Equus caballus Four and a half LIM domains 3 (FHL3) [A0A9L0S576]

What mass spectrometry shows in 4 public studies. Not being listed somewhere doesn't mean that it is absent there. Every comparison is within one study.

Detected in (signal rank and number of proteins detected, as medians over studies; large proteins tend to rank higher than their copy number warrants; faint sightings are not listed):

myofibroblasts	#940 of 3200 (1 study)
superficial digital flexor tendon	#1300 of 4600 (1 study)
common digital extensor tendon	#1200 of 3800 (1 study)
left ventricle	#1500 of 3600 (2 studies, 810 to 2200)
deep digital flexor tendon	#1700 of 3900 (1 study)
left atrium	#1700 of 3800 (2 studies, 1100 to 2300)
right ventricle	#2200 of 4600 (1 study)
right atrium	#2100 of 3900 (2 studies, 1100 to 3200)

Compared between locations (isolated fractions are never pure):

deep digital flexor tendon vs common digital extensor tendon [Equus caballus]: 1.5-fold lower (n=19)